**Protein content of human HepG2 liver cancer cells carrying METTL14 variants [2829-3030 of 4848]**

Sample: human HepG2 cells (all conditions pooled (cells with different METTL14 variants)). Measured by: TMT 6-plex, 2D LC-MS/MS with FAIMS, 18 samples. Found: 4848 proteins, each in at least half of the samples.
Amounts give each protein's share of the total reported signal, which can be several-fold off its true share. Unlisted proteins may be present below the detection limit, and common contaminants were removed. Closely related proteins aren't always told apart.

BSDC1 [Q9NW68]: 11 ppm; TNFRSF10B [O14763]: 11 ppm; COPS7B [Q9H9Q2]: 11 ppm; RPP30 [P78346]: 11 ppm, found in 16 of 18; SLC25A11 [Q02978]: 11 ppm; TRIP11 [Q15643]: 11 ppm; NUP58 [Q9BVL2]: 11 ppm, found in 16 of 18; MRPL53 [Q96EL3]: 11 ppm, found in 16 of 18; PTPN12 [Q05209]: 11 ppm; PIGU [Q9H490]: 11 ppm; LIMA1 [Q9UHB6]: 11 ppm; MYD88 [Q99836]: 11 ppm; STXBP6 [Q8NFX7]: 11 ppm; LARP7 [Q4G0J3]: 11 ppm, found in 16 of 18; NDUFA5 [Q16718]: 11 ppm; STX18 [Q9P2W9]: 11 ppm; UBR2 [Q8IWV8]: 11 ppm; NBAS [A2RRP1]: 11 ppm, found in 17 of 18; CRYBG1 [Q9Y4K1]: 11 ppm, found in 17 of 18; WASL [O00401]: 11 ppm; SDF2L1 [Q9HCN8]: 11 ppm, found in 17 of 18; CRELD1 [Q96HD1]: 11 ppm; PREB [Q9HCU5]: 11 ppm; CPSF2 [Q9P2I0]: 11 ppm; KLB [Q86Z14]: 11 ppm; CLPTM1 [O96005]: 11 ppm, found in 17 of 18.
DPH5 [Q9H2P9]: 11 ppm, found in 16 of 18; EPHB4 [P54760]: 11 ppm; LAMP2 [P13473]: 11 ppm, found in 16 of 18; JAGN1 [Q8N5M9]: 11 ppm, found in 17 of 18; MBNL3 [Q9NUK0]: 11 ppm; POLR2C [P19387]: 11 ppm; HRAS [P01112]: 11 ppm; PTRH2 [Q9Y3E5]: 11 ppm; LAS1L [Q9Y4W2]: 11 ppm; METTL1 [Q9UBP6]: 11 ppm, found in 17 of 18; CHMP3 [Q9Y3E7]: 11 ppm; SFT2D3 [Q587I9]: 11 ppm; STRN4 [Q9NRL3]: 11 ppm, found in 17 of 18; MDN1 [Q9NU22]: 11 ppm, found in 17 of 18; TBL2 [Q9Y4P3]: 11 ppm; SEC24B [O95487]: 11 ppm; CMYA5 [Q8N3K9]: 11 ppm, found in 16 of 18; MAVS [Q7Z434]: 11 ppm; ATP2B4 [P23634]: 11 ppm, found in 17 of 18; NID1 [P14543]: 11 ppm; CDK7 [P50613]: 11 ppm; SDR39U1 [Q9NRG7]: 11 ppm, found in 17 of 18; YJU2 [Q9BW85]: 11 ppm; MRPL22 [Q9NWU5]: 11 ppm, found in 16 of 18; TBC1D9B [Q66K14]: 11 ppm; CD276 [Q5ZPR3]: 11 ppm.
DCP1B [Q8IZD4]: 11 ppm, found in 17 of 18; PTCD1 [O75127]: 11 ppm; TMEM230 [Q96A57]: 11 ppm; MRPL18 [Q9H0U6]: 11 ppm; WDR6 [Q9NNW5]: 11 ppm, found in 17 of 18; RSU1 [Q15404]: 11 ppm, found in 17 of 18; SDHAF3 [Q9NRP4]: 11 ppm; C17orf75 [Q9HAS0]: 11 ppm; UBQLN4 [Q9NRR5]: 11 ppm; CD74 [P04233]: 11 ppm, found in 15 of 18; KIAA2013 [Q8IYS2]: 11 ppm; STK39 [Q9UEW8]: 11 ppm, found in 16 of 18; ZNRD2 [O60232]: 11 ppm, found in 17 of 18; CEP43 [O95684]: 10 ppm, found in 17 of 18; MTA1 [Q13330]: 10 ppm; ILK [Q13418]: 10 ppm; ATG16L1 [Q676U5]: 10 ppm; TMEM30A [Q9NV96]: 10 ppm; PTP4A1 [Q93096]: 10 ppm, found in 16 of 18; MFN1 [Q8IWA4]: 10 ppm; PHLDB2 [Q86SQ0]: 10 ppm; KIF4A [O95239]: 10 ppm; PLRG1 [O43660]: 10 ppm, found in 12 of 18; ANKS1A [Q92625]: 10 ppm; RNF20 [Q5VTR2]: 10 ppm; UBE2G1 [P62253]: 10 ppm, found in 16 of 18.
ARL6IP4 [Q66PJ3]: 10 ppm, found in 16 of 18; GTF2E2 [P29084]: 10 ppm; RIDA [P52758]: 10 ppm; RCBTB1 [Q8NDN9]: 10 ppm, found in 14 of 18; MAGI1 [Q96QZ7]: 10 ppm; SEC61B [P60468]: 10 ppm, found in 17 of 18; TSSC4 [Q9Y5U2]: 10 ppm, found in 16 of 18; TLE1/TLE4 [Q04724]: 10 ppm, found in 16 of 18; CLPB [Q9H078]: 10 ppm; PIK3R4 [Q99570]: 10 ppm; NOA1 [Q8NC60]: 10 ppm; PLA2G15 [Q8NCC3]: 10 ppm; NPTN [Q9Y639]: 10 ppm; GM2A [P17900]: 10 ppm, found in 17 of 18; LYN [P07948]: 10 ppm; ADAR [P55265]: 10 ppm; BACC1 [Q8IXM2]: 10 ppm; SCO2 [O43819]: 10 ppm; CASP8 [Q14790]: 10 ppm; ANK3 [Q12955]: 10 ppm, found in 17 of 18; ASCC2 [Q9H1I8]: 10 ppm; THADA [Q6YHU6]: 10 ppm, found in 12 of 18; VPS45 [Q9NRW7]: 10 ppm; SEC63 [Q9UGP8]: 10 ppm; SIRT3 [Q9NTG7]: 10 ppm, found in 16 of 18; HSD17B8 [Q92506]: 10 ppm.
POLR2D [O15514]: 9.9 ppm, found in 17 of 18; SMG1 [Q96Q15]: 9.9 ppm; GTPBP3 [Q969Y2]: 9.9 ppm, found in 16 of 18; ABCB10 [Q9NRK6]: 9.9 ppm; SNF8 [Q96H20]: 9.9 ppm; CYP4F2/CYP4F3 [P78329]: 9.9 ppm; FERMT1 [Q9BQL6]: 9.9 ppm; PANK4 [Q9NVE7]: 9.9 ppm; NTPCR [Q9BSD7]: 9.9 ppm; CPT1A [P50416]: 9.9 ppm; XPO4 [Q9C0E2]: 9.9 ppm; DPEP1 [P16444]: 9.9 ppm, found in 16 of 18; RIMOC1 [A6NDU8]: 9.9 ppm; EXOC5 [O00471]: 9.8 ppm; SCPEP1 [Q9HB40]: 9.8 ppm; VAMP8 [Q9BV40]: 9.8 ppm, found in 16 of 18; CEP131 [Q9UPN4]: 9.8 ppm, found in 16 of 18; AFG3L2 [Q9Y4W6]: 9.8 ppm, found in 17 of 18; MRPS21 [P82921]: 9.8 ppm, found in 17 of 18; NUMA1 [Q14980]: 9.8 ppm; TACC1 [O75410]: 9.8 ppm; NDUFV2 [P19404]: 9.7 ppm, found in 16 of 18; ZFYVE16 [Q7Z3T8]: 9.7 ppm; BICD2 [Q8TD16]: 9.7 ppm; ARMH3 [Q5T2E6]: 9.7 ppm; LGALSL [Q3ZCW2]: 9.7 ppm.
RCC1L [Q96I51]: 9.7 ppm, found in 16 of 18; NLE1 [Q9NVX2]: 9.7 ppm, found in 16 of 18; EXOSC1 [Q9Y3B2]: 9.7 ppm, found in 16 of 18; OGA [O60502]: 9.7 ppm, found in 16 of 18; SMPD4 [Q9NXE4]: 9.7 ppm, found in 16 of 18; DNAAF10 [Q96MX6]: 9.7 ppm, found in 16 of 18; NHP2 [Q9NX24]: 9.6 ppm; YTHDF3 [Q7Z739]: 9.6 ppm; RNASEH2C [Q8TDP1]: 9.6 ppm; ITGB5 [P18084]: 9.6 ppm; CHMP1A [Q9HD42]: 9.6 ppm, found in 17 of 18; PALM [O75781]: 9.5 ppm, found in 17 of 18; ITSN1 [Q15811]: 9.5 ppm, found in 17 of 18; ERBB3 [P21860]: 9.5 ppm, found in 17 of 18; OSBPL3 [Q9H4L5]: 9.5 ppm; AUP1 [Q9Y679]: 9.5 ppm, found in 16 of 18; MRPL10 [Q7Z7H8]: 9.5 ppm, found in 17 of 18; MMAB [Q96EY8]: 9.4 ppm, found in 17 of 18; HINT3 [Q9NQE9]: 9.4 ppm, found in 17 of 18; ANKRD17 [O75179]: 9.4 ppm, found in 17 of 18; GET4 [Q7L5D6]: 9.4 ppm, found in 16 of 18; MTA3 [Q9BTC8]: 9.3 ppm; CASP6 [P55212]: 9.3 ppm; TOR1A [O14656]: 9.3 ppm; PPIP5K2 [O43314]: 9.2 ppm; PPM1F [P49593]: 9.2 ppm.
RAB11FIP1 [Q6WKZ4]: 9.2 ppm; CARS2 [Q9HA77]: 9.2 ppm; MAGED1 [Q9Y5V3]: 9.2 ppm, found in 17 of 18; CHST13 [Q8NET6]: 9.2 ppm; COQ9 [O75208]: 9.2 ppm, found in 17 of 18; GIPC2 [Q8TF65]: 9.2 ppm, found in 12 of 18; GSDMD [P57764]: 9.2 ppm, found in 16 of 18; EXOSC4 [Q9NPD3]: 9.2 ppm, found in 16 of 18; PGAM5 [Q96HS1]: 9.1 ppm; CCDC25 [Q86WR0]: 9.1 ppm, found in 16 of 18; PCTP [Q9UKL6]: 9.1 ppm, found in 17 of 18; GAB1 [Q13480]: 9.1 ppm; PPP6R1 [Q9UPN7]: 9.1 ppm, found in 17 of 18; CDK2 [P24941]: 9.1 ppm; RABGEF1 [Q9UJ41]: 9.1 ppm, found in 17 of 18; UXS1 [Q8NBZ7]: 9 ppm, found in 12 of 18; TIMELESS [Q9UNS1]: 9 ppm, found in 17 of 18; SPC24 [Q8NBT2]: 9 ppm, found in 16 of 18; STAM2 [O75886]: 9 ppm; MTDH [Q86UE4]: 9 ppm, found in 16 of 18; ACYP2 [P14621]: 9 ppm; SUOX [P51687]: 9 ppm; EMD [P50402]: 8.9 ppm; MFF [Q9GZY8]: 8.9 ppm, found in 17 of 18; POLR2L [P62875]: 8.9 ppm; NOL4L [Q96MY1]: 8.8 ppm, found in 17 of 18.
AQR [O60306]: 8.8 ppm; L3HYPDH [Q96EM0]: 8.8 ppm; UBAP2 [Q5T6F2]: 8.8 ppm; TERF2IP [Q9NYB0]: 8.8 ppm; ST6GAL1 [P15907]: 8.8 ppm; NPC1 [O15118]: 8.8 ppm; NOS1AP [O75052]: 8.8 ppm; MYO5B [Q9ULV0]: 8.7 ppm, found in 17 of 18; RPP25L [Q8N5L8]: 8.7 ppm, found in 17 of 18; WASH3P/WASH2P/WASHC1 [C4AMC7]: 8.7 ppm; ATXN2 [Q99700]: 8.7 ppm; RGPD3/RGPD4 [A6NKT7]: 8.7 ppm; FKBP7 [Q9Y680]: 8.6 ppm; ATM [Q13315]: 8.6 ppm, found in 16 of 18; APOC2 [P02655]: 8.6 ppm; PDCD11 [Q14690]: 8.6 ppm, found in 17 of 18; HLCS [P50747]: 8.6 ppm, found in 11 of 18; CHKA [P35790]: 8.6 ppm, found in 17 of 18; TAP1 [Q03518]: 8.6 ppm; DCTD [P32321]: 8.6 ppm, found in 17 of 18.